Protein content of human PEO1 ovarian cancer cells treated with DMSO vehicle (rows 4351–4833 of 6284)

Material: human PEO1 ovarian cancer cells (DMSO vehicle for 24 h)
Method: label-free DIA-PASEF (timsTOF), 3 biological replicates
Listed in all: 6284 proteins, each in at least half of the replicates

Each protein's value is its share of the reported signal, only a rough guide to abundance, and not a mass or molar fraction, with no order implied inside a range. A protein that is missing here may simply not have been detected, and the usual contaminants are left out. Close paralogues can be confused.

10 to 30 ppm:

| symbol | description |
| --- | --- |
| AAK1 | AP2-associated protein kinase 1 |
| ABAT | 4-aminobutyrate aminotransferase, mitochondrial |
| ABCC4 | ATP-binding cassette sub-family C member 4 |
| ABCC5 | ATP-binding cassette sub-family C member 5 |
| ABCF3 | ATP-binding cassette sub-family F member 3 |
| ABLIM1 | Actin-binding LIM protein 1 |
| ACTR5 | Actin-related protein 5 |
| ADCK5 | Uncharacterized aarF domain-containing protein kinase 5 |
| ADO | 2-aminoethanethiol dioxygenase |
| ADPRS | ADP-ribosylhydrolase ARH3 |
| AFDN | Afadin |
| AHDC1 | Transcription factor Gibbin |
| AKAP11 | A-kinase anchor protein 11 |
| AKAP8L | A-kinase anchor protein 8-like |
| AKT1S1 | Proline-rich AKT1 substrate 1 |
| ALKBH5 | RNA demethylase ALKBH5 |
| AMPD2 | AMP deaminase 2 |
| AMY1B/AMY1C/AMY1A/… | Alpha-amylase 1B |
| ANO10 | Anoctamin-10 |
| ANTXR1 | Anthrax toxin receptor 1 |
| AP1G2 | AP-1 complex subunit gamma-like 2 |
| AP3S1 | AP-3 complex subunit sigma-1 |
| APEH | Acylamino-acid-releasing enzyme |
| APOBEC3B | DNA dC->dU-editing enzyme APOBEC-3B |
| ARFIP2 | Arfaptin-2 |
| ARHGAP35 | Rho GTPase-activating protein 35 |
| ARHGEF16 | Rho guanine nucleotide exchange factor 16 |
| ARIH1 | E3 ubiquitin-protein ligase ARIH1 |
| ARL13B | ADP-ribosylation factor-like protein 13B |
| ARL14EP | ARL14 effector protein |
| ARRDC1 | Arrestin domain-containing protein 1 |
| ASAP1 | Arf-GAP with SH3 domain, ANK repeat and PH domain-containing protein 1 |
| ASPHD1 | Aspartate beta-hydroxylase domain-containing protein 1 |
| ASPM | Abnormal spindle-like microcephaly-associated protein |
| ATF7 | Cyclic AMP-dependent transcription factor ATF-7 |
| ATG16L1 | Autophagy-related protein 16-1 |
| ATG4B | Cysteine protease ATG4B |
| ATP6V1H | V-type proton ATPase subunit H |
| ATP7A | Copper-transporting ATPase 1 |
| B4GAT1 | Beta-1,4-glucuronyltransferase 1 |
| BBX | HMG box transcription factor BBX |
| BCCIP | BRCA2 and CDKN1A-interacting protein |
| BCKDHB | 2-oxoisovalerate dehydrogenase subunit beta, mitochondrial |
| BGN | Biglycan |
| BOLA3 | BolA-like protein 3 |
| BORCS6 | BLOC-1-related complex subunit 6 |
| BRCC3 | Lys-63-specific deubiquitinase BRCC36 |
| BSDC1 | BSD domain-containing protein 1 |
| BTF3L4 | Transcription factor BTF3 homolog 4 |
| C11orf68 | UPF0696 protein C11orf68 |
| C18orf21 | UPF0711 protein C18orf21 |
| C1QTNF6 | Complement C1q tumor necrosis factor-related protein 6 |
| CAAP1 | Caspase activity and apoptosis inhibitor 1 |
| CAMK2D | Calcium/calmodulin-dependent protein kinase type II subunit delta |
| CAPN7 | Calpain-7 |
| CASKIN2 | Caskin-2 |
| CBS | Cystathionine beta-synthase |
| CCNA2 | Cyclin-A2 |
| CCNB2 | G2/mitotic-specific cyclin-B2 |
| CCNY | Cyclin-Y |
| CD274 | Programmed cell death 1 ligand 1 |
| CD99 | CD99 antigen |
| CDC16 | Cell division cycle protein 16 homolog |
| CDC27 | Cell division cycle protein 27 homolog |
| CDC42EP4 | Cdc42 effector protein 4 |
| CDH6 | Cadherin-6 |
| CDK13 | Cyclin-dependent kinase 13 |
| CDS1 | Phosphatidate cytidylyltransferase 1 |
| CDS2 | Phosphatidate cytidylyltransferase 2 |
| CDYL | Chromodomain Y-like protein |
| CELSR2 | Cadherin EGF LAG seven-pass G-type receptor 2 |
| CEP131 | Centrosomal protein of 131 kDa |
| CHMP1A | Charged multivesicular body protein 1a |
| CHMP4A | Charged multivesicular body protein 4a |
| CHMP4C | Charged multivesicular body protein 4c |
| CIR1 | Corepressor interacting with RBPJ 1 |
| CLDN11 | Claudin-11 |
| CLIP2 | CAP-Gly domain-containing linker protein 2 |
| CLK3 | Dual specificity protein kinase CLK3 |
| CLN3 | Battenin |
| CLOCK | Circadian locomoter output cycles protein kaput |
| CNTNAP1 | Contactin-associated protein 1 |
| COA6 | Cytochrome c oxidase assembly factor 6 homolog |
| COL18A1 | Collagen alpha-1(XVIII) chain |
| COL6A1 | Collagen alpha-1(VI) chain |
| COPG2 | Coatomer subunit gamma-2 |
| COPS8 | COP9 signalosome complex subunit 8 |
| COQ7 | NADPH-dependent 3-demethoxyubiquinone 3-hydroxylase, mitochondrial |
| COQ8A | Atypical kinase COQ8A, mitochondrial |
| CPNE2 | Copine-2 |
| CPNE8 | Copine-8 |
| CSTF2T | Cleavage stimulation factor subunit 2 tau variant |
| CTDP1 | RNA polymerase II subunit A C-terminal domain phosphatase |
| CWC27 | Spliceosome-associated protein CWC27 homolog |
| CYBRD1 | Plasma membrane ascorbate-dependent reductase CYBRD1 |
| DAXX | Death domain-associated protein 6 |
| DBR1 | Lariat debranching enzyme |
| DCPS | m7GpppX diphosphatase |
| DCUN1D1 | DCN1-like protein 1 |
| DDAH2 | Putative hydrolase DDAH2 |
| DDB2 | DNA damage-binding protein 2 |
| DENND4C | DENN domain-containing protein 4C |
| DENR | Density-regulated protein |
| DFFA | DNA fragmentation factor subunit alpha |
| DHRSX | Polyprenol dehydrogenase |
| DHX34 | Probable ATP-dependent RNA helicase DHX34 |
| DIS3L2 | DIS3-like exonuclease 2 |
| DNAJB14 | DnaJ homolog subfamily B member 14 |
| DNAJC17 | DnaJ homolog subfamily C member 17 |
| DNASE2 | Deoxyribonuclease-2-alpha |
| DRG2 | Developmentally-regulated GTP-binding protein 2 |
| DTNA | Dystrobrevin alpha |
| DYNC1LI2 | Cytoplasmic dynein 1 light intermediate chain 2 |
| ECPAS | Proteasome adapter and scaffold protein ECM29 |
| EEF2K | Eukaryotic elongation factor 2 kinase |
| EHBP1 | EH domain-binding protein 1 |
| EHD2 | EH domain-containing protein 2 |
| EIF1AD | Probable RNA-binding protein EIF1AD |
| EIF2B1 | Translation initiation factor eIF2B subunit alpha |
| ELMO2 | Engulfment and cell motility protein 2 |
| ELOVL5 | Very long chain fatty acid elongase 5 |
| ELP1 | Elongator complex protein 1 |
| ENDOG | Endonuclease G, mitochondrial |
| ENOPH1 | Enolase-phosphatase E1 |
| ENPP1 | Ectonucleotide pyrophosphatase/phosphodiesterase family member 1 |
| EPB41L3 | Band 4.1-like protein 3 |
| EPDR1 | Mammalian ependymin-related protein 1 |
| EPN1 | Epsin-1 |
| ERBB2 | Receptor tyrosine-protein kinase erbB-2 |
| ERCC6L | DNA excision repair protein ERCC-6-like |
| ERG28 | Ergosterol biosynthetic protein 28 homolog |
| ERO1B | ERO1-like protein beta |
| ESS2 | Splicing factor ESS-2 homolog |
| EXOC3 | Exocyst complex component 3 |
| EXOC4 | Exocyst complex component 4 |
| EXOC8 | Exocyst complex component 8 |
| EXT1 | Exostosin-1 |
| FADS3 | Fatty acid desaturase 3 |
| FAM111A | Serine protease FAM111A |
| FAM210A | Protein FAM210A |
| FARP1 | FERM, ARHGEF and pleckstrin domain-containing protein 1 |
| FBN2 | Fibrillin-2 |
| FBXL20 | F-box/LRR-repeat protein 20 |
| FBXO3 | F-box only protein 3 |
| FGF2 | Fibroblast growth factor 2 |
| FHL1 | Four and a half LIM domains protein 1 |
| FN3KRP | Ketosamine-3-kinase |
| FOSL2 | Fos-related antigen 2 |
| FRYL | Protein furry homolog-like |
| GAK | Cyclin-G-associated kinase |
| GALC | Galactocerebrosidase |
| GAS6 | Growth arrest-specific protein 6 |
| GATD1 | Glutamine amidotransferase-like class 1 domain-containing protein 1 |
| GBE1 | 1,4-alpha-glucan-branching enzyme |
| GID8 | Glucose-induced degradation protein 8 homolog |
| GIGYF2 | GRB10-interacting GYF protein 2 |
| GINS4 | DNA replication complex GINS protein SLD5 |
| GLE1 | mRNA export factor GLE1 |
| GMEB1 | Glucocorticoid modulatory element-binding protein 1 |
| GMPPA | Mannose-1-phosphate guanylyltransferase regulatory subunit alpha |
| GNAI1 | Guanine nucleotide-binding protein G(i) subunit alpha-1 |
| GNL1 | Guanine nucleotide-binding protein-like 1 |
| GPATCH1 | G patch domain-containing protein 1 |
| GPKOW | G-patch domain and KOW motifs-containing protein |
| GRIPAP1 | GRIP1-associated protein 1 |
| GRPEL2 | GrpE protein homolog 2, mitochondrial |
| GSK3B | Glycogen synthase kinase-3 beta |
| GSPT2 | Eukaryotic peptide chain release factor GTP-binding subunit ERF3B |
| GSS | Glutathione synthetase |
| GSTT1 | Glutathione S-transferase theta-1 |
| GTF2IRD1 | General transcription factor II-I repeat domain-containing protein 1 |
| H1-3 | Histone H1.3 |
| HAT1 | Histone acetyltransferase type B catalytic subunit |
| HAUS1 | HAUS augmin-like complex subunit 1 |
| HDAC7 | Histone deacetylase 7 |
| HDDC2 | 5'-deoxynucleotidase HDDC2 |
| HGH1 | Protein HGH1 homolog |
| HINT3 | Adenosine 5'-monophosphoramidase HINT3 |
| HIRIP3 | HIRA-interacting protein 3 |
| HMGCS1 | Hydroxymethylglutaryl-CoA synthase, cytoplasmic |
| HMGN5 | High mobility group nucleosome-binding domain-containing protein 5 |
| HOOK2 | Protein Hook homolog 2 |
| HTT | Huntingtin |
| IFT25 | Intraflagellar transport protein 25 homolog |
| IGBP1 | Immunoglobulin-binding protein 1 |
| IGFBP4 | Insulin-like growth factor-binding protein 4 |
| IL27RA | Interleukin-27 receptor subunit alpha |
| IMPDH1 | Inosine-5'-monophosphate dehydrogenase 1 |
| INO80 | Chromatin-remodeling ATPase INO80 |
| INTS12 | Integrator complex subunit 12 |
| INTS14 | Integrator complex subunit 14 |
| ITGA5 | Integrin alpha-5 |
| ITPR1 | Inositol 1,4,5-trisphosphate-gated calcium channel ITPR1 |
| ITPRIPL2 | Inositol 1,4,5-trisphosphate receptor-interacting protein-like 2 |
| KANK1 | KN motif and ankyrin repeat domain-containing protein 1 |
| KANSL1 | KAT8 regulatory NSL complex subunit 1 |
| KANSL2 | KAT8 regulatory NSL complex subunit 2 |
| KCNK1 | Potassium channel subfamily K member 1 |
| KCNMA1 | Calcium-activated potassium channel subunit alpha-1 |
| KDELR3 | ER lumen protein-retaining receptor 3 |
| KDM5A | Lysine-specific demethylase 5A |
| KIF11 | Kinesin-like protein KIF11 |
| KIF14 | Kinesin-like protein KIF14 |
| KIF3B | Kinesin-like protein KIF3B |
| KLC2 | Kinesin light chain 2 |
| KLF12 | Krueppel-like factor 12 |
| KLHDC4 | Kelch domain-containing protein 4 |
| KMT2B | Histone-lysine N-methyltransferase 2B |
| KTI12 | Protein KTI12 homolog |
| L1RE1 | LINE-1 retrotransposable element ORF1 protein |
| LAD1 | Ladinin-1 |
| LANCL2 | LanC-like protein 2 |
| LGMN | Legumain |
| LHFPL2 | LHFPL tetraspan subfamily member 2 protein |
| LIAS | Lipoyl synthase, mitochondrial |
| LLGL1 | Lethal(2) giant larvae protein homolog 1 |
| LOXL2 | Lysyl oxidase homolog 2 |
| LRATD2 | Protein LRATD2 |
| LRIF1 | Ligand-dependent nuclear receptor-interacting factor 1 |
| LRIG1 | Leucine-rich repeats and immunoglobulin-like domains protein 1 |
| LRP1 | Prolow-density lipoprotein receptor-related protein 1 |
| MACROD1 | ADP-ribose glycohydrolase MACROD1 |
| MAGED2 | Melanoma-associated antigen D2 |
| MAP1A | Microtubule-associated protein 1A |
| MAP2K1 | Dual specificity mitogen-activated protein kinase kinase 1 |
| MAPKAPK3 | MAP kinase-activated protein kinase 3 |
| MBLAC2 | Acyl-coenzyme A thioesterase MBLAC2 |
| MCFD2 | Multiple coagulation factor deficiency protein 2 |
| MED1 | Mediator of RNA polymerase II transcription subunit 1 |
| MED10 | Mediator of RNA polymerase II transcription subunit 10 |
| MED16 | Mediator of RNA polymerase II transcription subunit 16 |
| MED24 | Mediator of RNA polymerase II transcription subunit 24 |
| MED26 | Mediator of RNA polymerase II transcription subunit 26 |
| MED27 | Mediator of RNA polymerase II transcription subunit 27 |
| MED8 | Mediator of RNA polymerase II transcription subunit 8 |
| MELK | Maternal embryonic leucine zipper kinase |
| METTL16 | RNA N(6)-adenosine-methyltransferase METTL16 |
| MFSD5 | Molybdate-anion transporter |
| MGAT5 | Alpha-1,6-mannosylglycoprotein 6-beta-N-acetylglucosaminyltransferase A |
| MICAL3 | [F-actin]-monooxygenase MICAL3 |
| MIDEAS | Mitotic deacetylase-associated SANT domain protein |
| MME | Neprilysin |
| MNAT1 | CDK-activating kinase assembly factor MAT1 |
| MOB4 | MOB-like protein phocein |
| MON2 | Protein MON2 homolog |
| MORC2 | ATPase MORC2 |
| MORF4L2 | Mortality factor 4-like protein 2 |
| MPI | Mannose-6-phosphate isomerase |
| MPV17L2 | Mpv17-like protein 2 |
| MRC2 | C-type mannose receptor 2 |
| MRGBP | MRG/MORF4L-binding protein |
| MRM2 | rRNA methyltransferase 2, mitochondrial |
| MSL1 | Male-specific lethal 1 homolog |
| MTF2 | Metal-response element-binding transcription factor 2 |
| MTMR1 | Phosphatidylinositol-3-phosphate phosphatase MTMR1 |
| MYL6B | Myosin light chain 6B |
| MYO1D | Unconventional myosin-Id |
| MYO5B | Unconventional myosin-Vb |
| MYO9B | Unconventional myosin-IXb |
| MYORG | Myogenesis-regulating glycosidase |
| NAF1 | H/ACA ribonucleoprotein complex non-core subunit NAF1 |
| NCDN | Neurochondrin |
| NCOA4 | Nuclear receptor coactivator 4 |
| NCS1 | Neuronal calcium sensor 1 |
| NDC80 | Kinetochore protein NDC80 homolog |
| NDUFA3 | NADH dehydrogenase [ubiquinone] 1 alpha subcomplex subunit 3 |
| NELFA | Negative elongation factor A |
| NEPRO | Nucleolus and neural progenitor protein |
| NRBP1 | Nuclear receptor-binding protein |
| NSMCE2 | E3 SUMO-protein ligase NSE2 |
| NT5C2 | Cytosolic purine 5'-nucleotidase |
| NUDCD3 | NudC domain-containing protein 3 |
| NUFIP1 | FMR1-interacting protein NUFIP1 |
| NUP42 | Nucleoporin NUP42 |
| OGFRL1 | Opioid growth factor receptor-like protein 1 |
| OIP5 | Protein Mis18-beta |
| OXLD1 | Oxidoreductase-like domain-containing protein 1 |
| P2RX4 | P2X purinoceptor 4 |
| PAAF1 | Proteasomal ATPase-associated factor 1 |
| PACSIN1 | Protein kinase C and casein kinase substrate in neurons protein 1 |
| PAPOLA | Poly(A) polymerase alpha |
| PARP16 | Protein mono-ADP-ribosyltransferase PARP16 |
| PARVA | Alpha-parvin |
| PCNX3 | Pecanex-like protein 3 |
| PCYT2 | Ethanolamine-phosphate cytidylyltransferase |
| PDLIM4 | PDZ and LIM domain protein 4 |
| PEX13 | Peroxisomal membrane protein PEX13 |
| PFAS | Phosphoribosylformylglycinamidine synthase |
| PFDN4 | Prefoldin subunit 4 |
| PGBD3 | PiggyBac transposable element-derived protein 3 |
| PHAX | Phosphorylated adapter RNA export protein |
| PHF3 | PHD finger protein 3 |
| PHKA2 | Phosphorylase b kinase regulatory subunit alpha, liver isoform |
| PHKG2 | Phosphorylase b kinase gamma catalytic chain, liver/testis isoform |
| PHLDA1 | Pleckstrin homology-like domain family A member 1 |
| PHYH | Phytanoyl-CoA dioxygenase, peroxisomal |
| PI4KB | Phosphatidylinositol 4-kinase beta |
| PIH1D1 | PIH1 domain-containing protein 1 |
| PIP4K2A | Phosphatidylinositol 5-phosphate 4-kinase type-2 alpha |
| PLCG1 | 1-phosphatidylinositol 4,5-bisphosphate phosphodiesterase gamma-1 |
| PLEKHA5 | Pleckstrin homology domain-containing family A member 5 |
| PLEKHA7 | Pleckstrin homology domain-containing family A member 7 |
| PLXNA1 | Plexin-A1 |
| PLXNA2 | Plexin-A2 |
| PMVK | Phosphomevalonate kinase |
| POLD2 | DNA polymerase delta subunit 2 |
| POLE2 | DNA polymerase epsilon subunit 2 |
| POLR3A | DNA-directed RNA polymerase III subunit RPC1 |
| POLR3B | DNA-directed RNA polymerase III subunit RPC2 |
| POTEE | POTE ankyrin domain family member E |
| PPP1R18 | Phostensin |
| PPP1R7 | Protein phosphatase 1 regulatory subunit 7 |
| PPP2R5E | Serine/threonine-protein phosphatase 2A 56 kDa regulatory subunit epsilon isoform |
| PRDM10 | PR domain zinc finger protein 10 |
| PRIM2 | DNA primase large subunit |
| PRKAA1 | 5'-AMP-activated protein kinase catalytic subunit alpha-1 |
| PRKD2 | Serine/threonine-protein kinase D2 |
| PRPF18 | Pre-mRNA-splicing factor 18 |
| PRPSAP1 | Phosphoribosyl pyrophosphate synthase-associated protein 1 |
| PRR11 | Proline-rich protein 11 |
| PRR12 | Proline-rich protein 12 |
| PSME4 | Proteasome activator complex subunit 4 |
| PSMG3 | Proteasome assembly chaperone 3 |
| PTGR1 | Prostaglandin reductase 1 |
| PTMS | Parathymosin |
| PTP4A1 | Protein tyrosine phosphatase type IVA 1 |
| PTPN12 | Tyrosine-protein phosphatase non-receptor type 12 |
| PTPRJ | Receptor-type tyrosine-protein phosphatase eta |
| PUS7 | Pseudouridylate synthase 7 homolog |
| PUSL1 | tRNA pseudouridine synthase-like 1 |
| QSER1 | Glutamine and serine-rich protein 1 |
| RAB3B | Ras-related protein Rab-3B |
| RAB3GAP1 | Rab3 GTPase-activating protein catalytic subunit |
| RABGAP1L | Rab GTPase-activating protein 1-like |
| RAP1A | Ras-related protein Rap-1A |
| RAP1GDS1 | Rap1 GTPase-GDP dissociation stimulator 1 |
| RAP2C | Ras-related protein Rap-2c |
| RASA3 | Ras GTPase-activating protein 3 |
| RBM26 | RNA-binding protein 26 |
| RBM4B | RNA-binding protein 4B |
| RBM7 | RNA-binding protein 7 |
| RETREG2 | Reticulophagy regulator 2 |
| RGS10 | Regulator of G-protein signaling 10 |
| RNASET2 | Ribonuclease T2 |
| RNF20 | E3 ubiquitin-protein ligase BRE1A |
| RNF213 | E3 ubiquitin-protein ligase RNF213 |
| ROMO1 | Reactive oxygen species modulator 1 |
| RPL22L1 | Ribosomal protein eL22-like |
| RPS6KA4 | Ribosomal protein S6 kinase alpha-4 |
| RRM1 | Ribonucleoside-diphosphate reductase large subunit |
| RSBN1 | Lysine-specific demethylase 9 |
| RSBN1L | Lysine-specific demethylase RSBN1L |
| RTCA | RNA 3'-terminal phosphate cyclase |
| RTF1 | RNA polymerase-associated protein RTF1 homolog |
| RTKN | Rhotekin |
| RUNX2 | Runt-related transcription factor 2 |
| S100A2 | Protein S100-A2 |
| SAV1 | Protein salvador homolog 1 |
| SBF1 | Myotubularin-related protein 5 |
| SCARB1 | Scavenger receptor class B member 1 |
| SCRN1 | Secernin-1 |
| SCYL1 | N-terminal kinase-like protein |
| SDHC | Succinate dehydrogenase cytochrome b560 subunit, mitochondrial |
| SELENOS | Selenoprotein S |
| SEPHS1 | Selenide, water dikinase 1 |
| SETD2 | Histone-lysine N-methyltransferase SETD2 |
| SGSH | N-sulphoglucosamine sulphohydrolase |
| SH3BGRL | Adapter SH3BGRL |
| SHCBP1 | SHC SH2 domain-binding protein 1 |
| SHROOM2 | Protein Shroom2 |
| SIRT3 | NAD-dependent protein deacetylase sirtuin-3, mitochondrial |
| SKIC8 | Superkiller complex protein 8 |
| SLBP | Histone RNA hairpin-binding protein |
| SLC11A2 | Natural resistance-associated macrophage protein 2 |
| SLC12A6 | Solute carrier family 12 member 6 |
| SLC12A7 | Solute carrier family 12 member 7 |
| SLC20A2 | Sodium-dependent phosphate transporter 2 |
| SLC25A17 | Peroxisomal membrane protein PMP34 |
| SLC25A26 | Mitochondrial S-adenosylmethionine carrier protein |
| SLC27A6 | Long-chain fatty acid transport protein 6 |
| SLC37A4 | Glucose-6-phosphate exchanger SLC37A4 |
| SLC52A2 | Solute carrier family 52, riboflavin transporter, member 2 |
| SLC5A3 | Sodium/myo-inositol cotransporter |
| SLC9A1 | Sodium/hydrogen exchanger 1 |
| SLC9A6 | Sodium/hydrogen exchanger 6 |
| SLU7 | Pre-mRNA-splicing factor SLU7 |
| SMARCA2 | SWI/SNF-related matrix-associated actin-dependent regulator of chromatin subfamily A member 2 |
| SNX15 | Sorting nexin-15 |
| SNX17 | Sorting nexin-17 |
| SNX30 | Sorting nexin-30 |
| SOS1 | Son of sevenless homolog 1 |
| SPIN1 | Spindlin-1 |
| SRC | Proto-oncogene tyrosine-protein kinase Src |
| SRP19 | Signal recognition particle 19 kDa protein |
| STAT3 | Signal transducer and activator of transcription 3 |
| STAT5B | Signal transducer and activator of transcription 5B |
| STK25 | Serine/threonine-protein kinase 25 |
| STK4 | Serine/threonine-protein kinase 4 |
| STX18 | Syntaxin-18 |
| SYNE3 | Nesprin-3 |
| TAB1 | TGF-beta-activated kinase 1 and MAP3K7-binding protein 1 |
| TACC1 | Transforming acidic coiled-coil-containing protein 1 |
| TAF7 | Transcription initiation factor TFIID subunit 7 |
| TAOK2 | Serine/threonine-protein kinase TAO2 |
| TAP1 | Antigen peptide transporter 1 |
| TBC1D31 | TBC1 domain family member 31 |
| TCF25 | Ribosome quality control complex subunit TCF25 |
| TEX30 | Testis-expressed protein 30 |
| THUMPD3 | tRNA (guanine(6)-N(2))-methyltransferase THUMP3 |
| TLE1 | Transducin-like enhancer protein 1 |
| TMCO3 | Transmembrane and coiled-coil domain-containing protein 3 |
| TMEM245 | Transmembrane protein 245 |
| TNFRSF10A | Tumor necrosis factor receptor superfamily member 10A |
| TNNI3 | Troponin I, cardiac muscle |
| TOM1 | Target of Myb1 membrane trafficking protein |
| TOM1L2 | TOM1-like protein 2 |
| TOMM6 | Mitochondrial import receptor subunit TOM6 homolog |
| TOPBP1 | DNA topoisomerase 2-binding protein 1 |
| TP53 | Cellular tumor antigen p53 |
| TPP2 | Tripeptidyl-peptidase 2 |
| TRAPPC11 | Trafficking protein particle complex subunit 11 |
| TRAPPC4 | Trafficking protein particle complex subunit 4 |
| TRAPPC5 | Trafficking protein particle complex subunit 5 |
| TRAPPC6B | Trafficking protein particle complex subunit 6B |
| TRIM21 | E3 ubiquitin-protein ligase TRIM21 |
| TRIM47 | E3 ubiquitin-protein ligase TRIM47 |
| TRIM56 | E3 ubiquitin-protein ligase TRIM56 |
| TRIP10 | Cdc42-interacting protein 4 |
| TRIR | Telomerase RNA component interacting RNase |
| TRMT5 | tRNA (guanine(37)-N(1))-methyltransferase |
| TRMT61B | tRNA (adenine(58)-N(1))-methyltransferase, mitochondrial |
| TRPM4 | Transient receptor potential cation channel subfamily M member 4 |
| TRPT1 | tRNA 2'-phosphotransferase 1 |
| TSEN34 | tRNA-splicing endonuclease subunit Sen34 |
| TSR3 | 18S rRNA aminocarboxypropyltransferase |
| TUBGCP4 | Gamma-tubulin complex component 4 |
| TWNK | Twinkle mtDNA helicase |
| TYK2 | Non-receptor tyrosine-protein kinase TYK2 |
| TYMS | Thymidylate synthase |
| UBASH3B | Ubiquitin-associated and SH3 domain-containing protein B |
| UBE2A | Ubiquitin-conjugating enzyme E2 A |
| UBE2J2 | Ubiquitin-conjugating enzyme E2 J2 |
| UBE2L6 | Ubiquitin/ISG15-conjugating enzyme E2 L6 |
| UBE2Z | Ubiquitin-conjugating enzyme E2 Z |
| UBR1 | E3 ubiquitin-protein ligase UBR1 |
| UBR5 | E3 ubiquitin-protein ligase UBR5 |
| UBXN7 | UBX domain-containing protein 7 |
| UFM1 | Ubiquitin-fold modifier 1 |
| UNC119 | Protein unc-119 homolog A |
| UPF3B | Regulator of nonsense transcripts 3B |
| USP12 | Ubiquitin carboxyl-terminal hydrolase 12 |
| USP16 | Ubiquitin carboxyl-terminal hydrolase 16 |
| USP34 | Ubiquitin carboxyl-terminal hydrolase 34 |
| VAC14 | Protein VAC14 homolog |
| VCPIP1 | Deubiquitinating protein VCPIP1 |
| VPS11 | Vacuolar protein sorting-associated protein 11 homolog |
| VRK3 | Serine/threonine-protein kinase VRK3 |
| WAPL | Wings apart-like protein homolog |
| WASF2 | Actin-binding protein WASF2 |
| WASL | Actin nucleation-promoting factor WASL |
| WDR11 | WD repeat-containing protein 11 |
| WDR37 | WD repeat-containing protein 37 |
| WDR45B | WD repeat domain phosphoinositide-interacting protein 3 |
| WDR89 | WD repeat-containing protein 89 |
| WT1 | Wilms tumor protein |
| WWP2 | NEDD4-like E3 ubiquitin-protein ligase WWP2 |
| YEATS2 | YEATS domain-containing protein 2 |
| YJU2 | Splicing factor YJU2 |
| ZBTB11 | Zinc finger and BTB domain-containing protein 11 |
| ZC3H8 | Zinc finger CCCH domain-containing protein 8 |
| ZCCHC7 | Zinc finger CCHC domain-containing protein 7 |
| ZDHHC17 | Palmitoyltransferase ZDHHC17 |
| ZGPAT | Zinc finger CCCH-type with G patch domain-containing protein |
| ZKSCAN1 | Zinc finger protein with KRAB and SCAN domains 1 |
| ZKSCAN8 | Zinc finger protein with KRAB and SCAN domains 8 |
| ZMYM4 | Zinc finger MYM-type protein 4 |
| ZNF106 | Zinc finger protein 106 |
| ZNF146 | Zinc finger protein OZF |
| ZNF281 | Zinc finger protein 281 |
| ZNF460 | Zinc finger protein 460 |
| ZNF622 | Cytoplasmic 60S subunit biogenesis factor ZNF622 |
| ZNF687 | Zinc finger protein 687 |
| ZRANB2 | Zinc finger Ran-binding domain-containing protein 2 |